COG3 Conserved oligomeric Golgi complex subunit 3 in Arabidopsis thaliana

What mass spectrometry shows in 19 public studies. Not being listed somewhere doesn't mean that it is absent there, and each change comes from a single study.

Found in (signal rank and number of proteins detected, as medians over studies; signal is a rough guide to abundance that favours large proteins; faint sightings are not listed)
seed	#2400 of 7800 (1 study)
cell suspension culture	#2200 of 4800 (1 study)
root	#2800 of 6600 (5 studies, 2200 to 4000)
mature pollen	#2400 of 3700 (1 study)
seedling	#2900 of 5400 (5 studies, 2500 to 4700)
cultured cells	#2900 of 5100 (2 studies, 2300 to 3600)
whole plant	#3000 of 4900 (3 studies, 2800 to 6700)

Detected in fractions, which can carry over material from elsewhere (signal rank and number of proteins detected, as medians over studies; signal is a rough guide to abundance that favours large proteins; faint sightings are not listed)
seed, polysomes	#1600 of 6400 (1 study)

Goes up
pNHP1 line vs wild type [leaves of 28-day-old Arabidopsis thaliana plants]: 1.7x (n=3)
pNHP2 line vs wild type [leaves of 28-day-old Arabidopsis thaliana plants]: 1.8x (n=3)
carbon starvation vs control with carbon [Arabidopsis thaliana Col-0 plants]: 1.9x (n=4)
carbon starvation vs control with carbon, in atg5 knockout [Arabidopsis thaliana plants]: 2.1x (n=4)
carbon starvation vs control with carbon, in atg7 knockout [Arabidopsis thaliana plants]: 4.3x (n=4)
carbon starvation vs control with carbon, in atg8 nine-gene mutant [Arabidopsis thaliana plants]: 3.6x (n=4)

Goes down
Cvi-0 vs Col-0, imbibed seeds, polysomal fraction [seeds of Arabidopsis thaliana accession Cvi-0 vs seeds of Arabidopsis thaliana accession Col-0]: 2.9x (n=3)